Bos taurus MYG1 – MYG1 exonuclease [Q58DG1]

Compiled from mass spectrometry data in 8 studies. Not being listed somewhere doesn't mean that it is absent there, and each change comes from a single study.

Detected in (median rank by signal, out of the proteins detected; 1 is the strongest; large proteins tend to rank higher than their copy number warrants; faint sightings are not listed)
sperm | no. 460 of 1700 (3 studies, 340 to 530)
submandibular gland | no. 1100 of 3100 (1 study)
granulosa cells | no. 1300 of 4100 (1 study)
MDBK cells | no. 1800 of 3100 (1 study)
MDBK cells (Bos taurus with Caprine alphaherpesvirus 1) | no. 2000 of 3100 (1 study)
rumen epithelium | no. 2100 of 3000 (1 study)
kidney | no. 3600 of 5200 (1 study)